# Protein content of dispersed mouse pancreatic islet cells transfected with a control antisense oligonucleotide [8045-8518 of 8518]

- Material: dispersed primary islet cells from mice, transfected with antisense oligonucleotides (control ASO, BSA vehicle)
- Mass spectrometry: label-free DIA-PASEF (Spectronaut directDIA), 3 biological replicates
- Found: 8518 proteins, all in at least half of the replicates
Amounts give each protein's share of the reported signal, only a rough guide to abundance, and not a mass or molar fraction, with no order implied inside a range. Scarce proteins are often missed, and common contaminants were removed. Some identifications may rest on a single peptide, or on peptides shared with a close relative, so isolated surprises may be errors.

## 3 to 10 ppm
- 2510009E07Rik
- Actl6b
- Adam17
- Adgrf5
- Amotl1
- Anapc11
- Angptl2
- Apobec1
- Arhgap23
- Ark2n
- Arl6ip4
- Auts2
- Axl
- Banf1
- Brpf1
- Cacna1a
- Capn10
- Cbx6
- Ccdc28a
- Ccser1
- Ccser2
- Cd74
- Cd93
- Cdk14
- Cdk5rap1
- Cdk6
- Cldn23
- Clxn
- Coa8
- Commd9
- Cplane2
- Creb3l1
- Crispld2
- Cyp2u1
- Ddx28
- Dhdds
- Dipk1a
- Diras2
- Dph5
- Erich3
- Esrra
- F8a1
- Faap100
- Fbln2
- Fbxo44
- Fchsd1
- Fmc1
- Foxj3
- Foxp4
- Fras1
- Frmd4a
- Fuz
- Fyn
- Glis3
- Gm21970
- Gpbp1l1
- Gpc6
- Gtf2h3
- Hbp1
- Heg1
- Hk2
- Hpse
- Hspa12b
- Hyal2
- Il17ra
- Inf2
- Ing1
- Itgam
- Jag1
- Jam3
- Jazf1
- Jun
- Kansl1
- Kat2a
- Kcnh6
- Kics2
- Kif13a
- Klf16
- Lhpp
- Lipe
- Lrrc10b
- Lrrc75a
- Maf1
- Manbal
- Map3k3
- Mbip
- Mettl4
- Mlxip
- Mnt
- Mrpl12
- Mrps10
- Mtln
- Mtmr4
- Mtnd4l
- Mtus1
- Mxra7
- Mzt2
- Naa20
- Ncapd2
- Nefm
- Nfat5
- Nod1
- Nus1
- Paip2b
- Pcdhgb6
- Pdzd11
- Pex19
- Phldb1
- Phlpp2
- Pias1
- Pnpla7
- Polr1e
- Polr2d
- Prom2
- Prr14l
- Ptk7
- Ptp4a3
- Ptrhd1
- Pwwp3a
- Q9D2X8 – Uncharacterized protein C8orf76 homolog
- Q9D7E4 – UPF0449 protein C19orf25 homolog
- Rab11fip3
- Rab32
- Rad1
- Rasal1
- Rcor2
- Rgs17
- Ripk4
- Rpgrip1l
- Rps6ka2
- Rspry1
- Rtp4
- Rxrb
- Scn9a
- Sec14l2
- Serpina7
- Setd2
- Sh3d21
- Shisa2
- Siah2
- Slc16a3
- Slc19a2
- Slc25a45
- Slc38a2
- Slc39a9
- Slc66a2
- Smc4
- Snrnp48
- Snx21
- Spindoc
- Spring1
- Ss18l1
- Stoml1
- Synj2
- Synpo2
- Tasor2
- Tbc1d14
- Tceanc
- Tesc
- Tex261
- Tgfb3
- Tmem127
- Tmem230
- Tmem39a
- Tmem51
- Tmtc1
- Tnrc6a
- Tpcn1
- Traf7
- Trim8
- Trim9
- Tspan4
- Ttll1
- Txnrd3
- Ubac1
- Ube2s
- Uhmk1
- Unc5a
- Usb1
- Usp31
- Ust
- Wfdc16
- Whamm
- Yeats4
- Yju2b
- Zbtb11
- Zbtb17
- Zbtb40
- Zbtb44
- Zc3h10
- Zcchc7
- Zdhhc15
- Zdhhc24
- Zfp644
- Znf318
- Znf609
- Znf629

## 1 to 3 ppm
- 1700009N14Rik
- 1700017B05Rik
- Ablim2
- Abtb3
- Actmap
- Adamts1
- Alg13
- Ammecr1l
- Amn1
- Ankrd11
- Ankrd12
- Ankrd16
- Apobec3
- Armc5
- Arv1
- Atad2b
- Atat1
- Atrnl1
- Avil
- B3galnt2
- B3gnt3
- B3gntl1
- Bahd1
- Bcl9l
- Bend7
- Btbd2
- C1qtnf12
- C1ra
- C2cd3
- Ca10
- Cables2
- Camk1g
- Cbarp
- Cbfa2t3
- Ccdc181
- Ccrl2
- Cd180
- Cd34
- Cdadc1
- Cdc42ep1
- Cdhr1
- Cep120
- Cep162
- Cep83
- Cfap58
- Cgref1
- Clec2g
- Col16a1
- Colec12
- Cop1
- Cox11
- Cript
- Cxxc5
- Dcaf17
- Dcun1d4
- Depdc7
- Dgka
- Dlg5
- Dner
- Dok1
- Dpep1
- Dpy30
- Dtna
- Dusp16
- Dyrk2
- Eapp
- Eci3
- Efna5
- Ell2
- Elovl6
- Emc9
- Enho
- Epc2
- Eva1b
- Fam149b1
- Fam174a
- Fam184a
- Fam193b
- Fam219b
- Fastkd1
- Fbrs
- Fbxw2
- Fgf12
- Fhl3
- Fkbp14
- Fmn1
- Fnbp1
- Frmd4b
- Fut10
- Fzr1
- Garre1
- Gbp5
- Gbx1
- Gon7
- Gpa33
- Gpatch8
- Gria2
- Gsta4
- Gucy1a1
- Gulo
- H2ax
- Hcn4
- Hddc3
- Hgd
- Hipk2
- Hirip3
- Hmgxb3
- Hnf1b
- Ift80
- Ina
- Ino80d
- Ipp
- Irs1
- Jarid2
- Jkamp
- Kalrn
- Kcna1/Kcna3/Kcna2/…
- Kctd2
- Klf12
- Klhl20
- Kmt2a
- Lcmt2
- Lcor
- Leng1
- Lig1
- Lnx2
- Lrig2
- Mafb
- Magi3
- Mapkbp1
- Mcl1
- Med26
- Mettl25
- Mex3c
- Mfsd13a
- Mfsd14b
- Mllt10
- Mllt6
- Mpeg1
- Mpo
- Msh3
- Msl1
- Msl3
- Msr1
- Mt3
- Myl6b
- Myo5c
- N4bp2
- Nabp1
- Ncapd3
- Ncf2
- Ndufa3
- Nepro
- Neu3
- Nexn
- Nfkbil1
- Nipal2
- Npl
- Nxt2
- Ocln
- Ofd1
- Paqr3
- Pard3b
- Parvb
- Pcbp4
- Pcnx1
- Pde10a
- Pde7b
- Pdgfa
- Pgap6
- Phc1
- Phf12
- Phlpp1
- Piga
- Pik3r2
- Plek
- Plppr2
- Plvap
- Plxdc2
- Pm20d2
- Ppp1r15b
- Prelid3b
- Prmt2
- Ptprc
- Ptprd
- Qser1
- Rab20
- Reck
- Reg3b
- Reln
- Rif1
- Rnf11
- Rnf146
- Rora
- Rpusd1
- Rtkn
- Rwdd2a
- Rwdd2b
- Scd2
- Senp2
- Sipa1l2
- Slc16a11
- Slc17a9
- Slc20a2
- Slc26a11
- Slx4ip
- Smug1
- Sncg
- Spice1
- Sppl3
- Spred3
- Ssh2
- Styk1
- Supt3
- Sys1
- Taf2
- Tatdn2
- Tbc1d19
- Tcf20
- Tfap4
- Tfeb
- Tfpi
- Tgfb2
- Thumpd2
- Tifa
- Timm9
- Tinagl1
- Tmc4
- Tmem108
- Tmem128
- Tmem130
- Tmem132a
- Tmem35b
- Tmem39b
- Tnfaip1
- Tnfsf10
- Tor4a
- Tp53
- Tsc22d2
- Tshz3
- Ube2g2
- Ubxn2b
- Ulk2
- Unc79
- Uqcc4
- Ush2A
- Usp36
- Usp42
- Uty
- Vangl1
- Vasn
- Vipr1
- Wscd1
- Zbtb1
- Zcchc4
- Zfp696
- Zmat1
- Znf131
- Znf281
- Znf319

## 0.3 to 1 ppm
- Celsr2
- Cobl
- Fas
- Gm28043
- Gtdc1
- Jak3
- Mplkip
- Mysm1
- Obsl1
- Peak1
- Ptn
- Rnf6
- Setmar
- Slc39a14
- Sox10
- Wrn

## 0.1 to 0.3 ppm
- Or13p3